GFP-LEO1 interactors in UV-irradiated human RPE1-hTERT cells

LEO1 belongs to the PAF1 complex, an elongation factor that rides on RNA polymerase II. Human RPE1-hTERT cells expressing inducible GFP-LEO1 were exposed to 20 J/m2 UV-C and left to recover for 1 h. UV-C creates DNA lesions that stall transcribing polymerases and trigger transcription-coupled repair, which is started by CSB (ERCC6) and CSA (ERCC8). GFP-LEO1 was then captured on GFP-Trap beads and compared with blocked beads incubated with the same extracts.

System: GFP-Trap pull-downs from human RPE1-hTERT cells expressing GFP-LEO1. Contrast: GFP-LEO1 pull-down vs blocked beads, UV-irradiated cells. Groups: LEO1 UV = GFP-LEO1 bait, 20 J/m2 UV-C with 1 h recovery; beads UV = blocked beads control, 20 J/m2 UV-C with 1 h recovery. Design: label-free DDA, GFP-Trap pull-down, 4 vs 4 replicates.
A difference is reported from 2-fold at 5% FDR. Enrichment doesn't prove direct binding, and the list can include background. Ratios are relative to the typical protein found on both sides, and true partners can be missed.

Of 1675 proteins tested, 27 were enriched.

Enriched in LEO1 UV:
{"gene": "LEO1", "protein": "RNA polymerase-associated protein LEO1", "factor": "11000×", "same direction in": "4/4", "q": "2e-08"}
{"gene": "CDC73", "protein": "Parafibromin", "factor": "8700×", "same direction in": "4/4", "q": "2e-06"}
{"gene": "PAF1", "protein": "RNA polymerase II-associated factor 1 homolog", "factor": "7000×", "same direction in": "4/4", "q": "2e-08"}
{"gene": "CTR9", "protein": "RNA polymerase-associated protein CTR9 homolog", "factor": "5200×", "same direction in": "4/4", "q": "1e-06"}
{"gene": "SKIC8", "protein": "Superkiller complex protein 8", "factor": "690×", "same direction in": "4/4", "q": "3e-06"}
{"gene": "POLR2A", "protein": "DNA-directed RNA polymerase II subunit RPB1", "factor": "72×", "same direction in": "4/4", "q": "1e-05"}
{"gene": "ERCC6", "protein": "DNA excision repair protein ERCC-6", "factor": "20×", "same direction in": "4/4", "q": "2e-06"}
{"gene": "POLR2B", "protein": "DNA-directed RNA polymerase II subunit RPB2", "factor": "13×", "same direction in": "4/4", "q": "2e-06"}
{"gene": "POLR2H", "protein": "DNA-directed RNA polymerases I, II, and III subunit RPABC3", "factor": "12×", "same direction in": "4/4", "q": "5e-05"}
{"gene": "POLR2C", "protein": "DNA-directed RNA polymerase II subunit RPB3", "factor": "9.4×", "same direction in": "4/4", "q": 0.0007}
{"gene": "POLR2E", "protein": "DNA-directed RNA polymerases I, II, and III subunit RPABC1", "factor": "5×", "same direction in": "4/4", "q": 0.003}
{"gene": "VPS28", "protein": "Vacuolar protein sorting-associated protein 28 homolog", "factor": "4.3×", "same direction in": "4/4", "q": 0.0004}
{"gene": "PCMT1", "protein": "Protein-L-isoaspartate(D-aspartate) O-methyltransferase", "factor": "3.5×", "same direction in": "4/4", "q": "9e-05"}
{"gene": "TXNDC12", "protein": "Thioredoxin domain-containing protein 12", "factor": "3.3×", "same direction in": "4/4", "q": 0.01}
{"gene": "TSG101", "protein": "Tumor susceptibility gene 101 protein", "factor": "3×", "same direction in": "4/4", "q": 0.0002}
{"gene": "DDB1", "protein": "DNA damage-binding protein 1", "factor": "2.1×", "same direction in": "4/4", "q": 0.001}
{"gene": "MIF", "protein": "Macrophage migration inhibitory factor", "factor": "2.1×", "same direction in": "4/4", "q": 0.004}

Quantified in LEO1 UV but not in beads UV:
{"gene name": "ERCC8", "name": "DNA excision repair protein ERCC-8", "replicates detected": "4/4"}
{"gene name": "POLR2G", "name": "DNA-directed RNA polymerase II subunit RPB7", "replicates detected": "4/4"}
{"gene name": "RPRD2", "name": "Regulation of nuclear pre-mRNA domain-containing protein 2", "replicates detected": "4/4"}
{"gene name": "CYFIP2", "name": "Cytoplasmic FMR1-interacting protein 2", "replicates detected": "4/4"}
{"gene name": "ZNF771", "name": "Zinc finger protein 771", "replicates detected": "4/4"}
{"gene name": "POLR2D", "name": "DNA-directed RNA polymerase II subunit RPB4", "replicates detected": "4/4"}
{"gene name": "PDP1", "name": "[Pyruvate dehydrogenase [acetyl-transferring]]-phosphatase 1, mitochondrial", "replicates detected": "4/4"}
{"gene name": "WASHC4", "name": "WASH complex subunit 4", "replicates detected": "4/4"}
{"gene name": "WDR11", "name": "WD repeat-containing protein 11", "replicates detected": "4/4"}
{"gene name": "OCIAD1", "name": "OCIA domain-containing protein 1", "replicates detected": "4/4"}

Besides the PAF1C subunits CTR9, CDC73, PAF1 and WDR61 (SKIC8), several RNA polymerase II subunits are enriched, led by RPB1 (POLR2A), along with CSB (ERCC6). CSA (ERCC8) is detected only with the bait, and DDB1, its partner in a ubiquitin ligase, is also enriched. Together these indicate that the transcription-coupled repair machinery and stalled polymerase come down with LEO1 after damage.